Title: Sus scrofa OSBP2 (Oxysterol-binding protein)

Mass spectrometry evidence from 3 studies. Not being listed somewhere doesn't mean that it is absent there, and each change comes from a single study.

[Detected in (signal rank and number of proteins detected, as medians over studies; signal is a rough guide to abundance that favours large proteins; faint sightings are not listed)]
- sperm: no. 640 of 1700 (1 study)
- sperm: no. 1200 of 1800 (1 study)
- caudate nucleus: no. 3200 of 5100 (1 study)